## Small molecules in surf zone seawater near Imperial Beach, San Diego (dissolved organic matter, positive-mode LC-MS/MS)

Surf zone seawater was sampled near Imperial Beach and San Diego, where the Tijuana River discharges sewage-impacted water to the coast. Breaking waves there produce sea spray, and the study examined how compounds move from ocean water into the air. Dissolved organic matter was concentrated by PPL solid-phase extraction and analysed by untargeted LC-MS/MS in positive mode, with names assigned by library matching of fragment spectra, so identities are tentative.

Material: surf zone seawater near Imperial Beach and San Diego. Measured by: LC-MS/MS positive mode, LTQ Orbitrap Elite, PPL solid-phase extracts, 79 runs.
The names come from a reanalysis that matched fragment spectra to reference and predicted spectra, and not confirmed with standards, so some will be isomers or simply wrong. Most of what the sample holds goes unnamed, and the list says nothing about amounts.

• Domoic acid — found in 63 of 79 runs
• Loliolide — found in 32 of 79 runs
• Bezafibrate — found in 28 of 79 runs
• Losartan carboxylic acid — found in 26 of 79 runs
• 4-Acetamidoantipyrine — found in 21 of 79 runs
• Phenylalanine — found in 21 of 79 runs
• Gabapentin — found in 19 of 79 runs
• Dihydroactinidiolide — found in 17 of 79 runs
• Methyl 3alpha-hydroxy-12-oxocholan-24-oate — found in 10 of 79 runs
• Ethyl 3-(N-butylacetamido)propionate — found in 8 of 79 runs

Marine natural products, including the diatom toxin domoic acid and the carotenoid breakdown products loliolide and dihydroactinidiolide, appear alongside wastewater-derived drugs such as bezafibrate, losartan carboxylic acid, gabapentin and the metamizole metabolite 4-acetamidoantipyrine. The insect repellent IR3535 (ethyl 3-(N-butylacetamido)propionate) is another likely sewage-derived compound.